# Mus musculus Thbs3 (Thrombospondin-3)

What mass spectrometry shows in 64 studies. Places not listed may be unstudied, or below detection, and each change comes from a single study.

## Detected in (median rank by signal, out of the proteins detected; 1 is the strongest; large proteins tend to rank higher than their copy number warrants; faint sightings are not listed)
* forepaw: no. 760 of 3500 (1 study)
* synovial fluid: no. 620 of 2000 (1 study)
* periodontal ligament: no. 340 of 500 (1 study)
* thoracic aorta: no. 1600 of 7900 (1 study)
* bronchoalveolar lavage fluid: no. 850 of 1900 (2 studies, 540 to 1200)
* tendon: no. 1100 of 3000 (2 studies, 720 to 1400)
* blood plasma: no. 1000 of 2400 (1 study)
* nucleus pulposus: no. 1400 of 4300 (1 study)
* skeletal muscle: no. 2300 of 7500 (2 studies, 2000 to 2500)
* aorta: no. 1800 of 4400 (3 studies, 1400 to 2300)
* skin: no. 2100 of 5500 (2 studies, 860 to 3400)
* GT1-7 cells: no. 2100 of 4200 (1 study)
* sciatic nerve: no. 2700 of 6700 (2 studies, 1900 to 3500)
* blood myeloid cells: no. 2600 of 6000 (1 study)
* stomach: no. 3000 of 7700 (3 studies, 2900 to 4800)
* lung: no. 2900 of 6800 (10 studies, middle half 2700 to 4100)
* subcutaneous adipose tissue: no. 3500 of 8700 (1 study)
* muscle-tendon junction: no. 2200 of 3400 (1 study)
* KP-1 cells: no. 2500 of 3600 (1 study)
* colon: no. 4100 of 8800 (3 studies, 3300 to 5500)
* large intestine: no. 3800 of 7300 (1 study)
* CD4+ T cells: no. 3800 of 7100 (1 study)
* visceral adipose tissue: no. 4200 of 8700 (1 study)
* soleus muscle: no. 3000 of 4200 (1 study)
* subcutaneous white adipose tissue: no. 4100 of 6100 (3 studies, 3100 to 4500)
* pancreatic islets: no. 4400 of 7200 (2 studies, 3700 to 5100)
* tenocytes: no. 4200 of 6200 (1 study)
* adipose tissue: no. 4400 of 6500 (1 study)
* embryonic fibroblasts: no. 5400 of 8200 (5 studies, 3400 to 5800)
* brown adipose tissue: no. 5300 of 7900 (1 study)
* testis: no. 6000 of 9600 (2 studies, 5400 to 6600)

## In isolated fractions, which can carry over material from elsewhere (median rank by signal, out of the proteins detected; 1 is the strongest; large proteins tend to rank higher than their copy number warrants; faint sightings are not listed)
* Melan-A cells, extracellular vesicles: no. 86 of 830 (1 study)
* pancreatic cancer cells, culture medium: no. 240 of 2800 (1 study)
* cultured cancer cell lines, extracellular vesicles: no. 210 of 1400 (1 study)
* tail tendon, soluble fraction: no. 340 of 2600 (1 study)
* 8661 pancreatic cancer cells, culture medium: no. 360 of 2600 (1 study)
* tail tendon, high salt/SDS extract: no. 270 of 1100 (1 study)
* 3T3-J2 fibroblasts, culture medium: no. 290 of 1100 (1 study)
* B16-F10 cells, extracellular vesicles: no. 380 of 1300 (1 study)
* brain endothelial cells, extracellular vesicles: no. 750 of 4900 (1 study)
* astrocytes, culture medium: no. 770 of 3400 (1 study)

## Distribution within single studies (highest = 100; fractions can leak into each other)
* paw skin 100, sciatic nerve 52, dorsal root ganglion 10

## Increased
* conditioned medium of lethally irradiated mouse 3T3-J2 fibroblast feeder cells | low-quality vs standard-quality feeder layer, medium at 16 h | 2.7× (n=3)
* splenic CD23+ B cells from mice, purified and stimulated in vitro | TLR9 ligand added vs none, in wild-type B cells stimulated with anti-IgM and anti-CD40 | 4.4× (n=4)
* splenic CD23+ B cells from mice, purified and stimulated in vitro | TLR9 ligand added vs none, in Rock1 knockout B cells stimulated with anti-IgM and anti-CD40 | 7× (n=4)
* cultured dorsal root ganglion explants of adult wild-type mice | oxaliplatin (50 uM, 48 h) vs vehicle | 1.6× (n=4)

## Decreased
* mouse 661W photoreceptor-derived cells | 50 uM H2O2 for 12 h vs untreated | 1.3× (n=3)
* decellularized extracellular matrix of colon from mice | DSS colitis day 10 vs healthy | 2.8× (n=5)
* tibial cortical bone of adult male C57BL/6JCrl mice with bone marrow removed | adenine-induced chronic kidney disease vs control diet, both vehicle-treated | 1.8× (n=5)
* mouse embryonic fibroblasts with wild-type eIF2α (S/S) | 200 nM halofuginone (5 h) vs untreated, in eIF2α S/S cells | 1.5× (n=2)
* mouse embryonic fibroblasts with non-phosphorylatable eIF2α (S51A, A/A) | 200 nM halofuginone (5 h) vs untreated, in eIF2α A/A cells | 1.5× (n=2)
* intestinal epithelial cells isolated from the colon of mice | wild-type Citrobacter rodentium infection vs uninfected | 1.9× (n=2)
* matrix vesicles isolated from extracellular matrix of MC3T3-E1 mouse osteoblast cultures | day 21 vs day 7 of osteogenic differentiation | 1.4× (n=3)
* conditioned medium of cultured pancreatic cancer cells derived from KPCP mouse tumors | BB94 vs DMSO | 1.7× (n=3)
* pancreatic islets of female mice | beta-cell Vps41 knockout vs floxed control | 1.8× (n=3)
* back skin of adult mice | imiquimod with vehicle gel vs vehicle gel only | 1.8× (n=6)
* sorted male germ cells from mouse testis | zygotene vs leptotene spermatocytes | 2.4× (n=3)

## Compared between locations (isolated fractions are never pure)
* Mus musculus nuclear extract | lung vs liver, ZT7 | quantified only in Lung ZT7 (n=3)
* Mus musculus nuclear extract | lung vs liver, ZT10 | quantified only in Lung ZT10 (n=3)
* soleus muscle of mice, dissected into parts | tendon vs central muscle | 7.9× higher (n=4)
* soleus muscle of mice, dissected into parts | tendon vs muscle-tendon junction | 2.9× higher (n=4)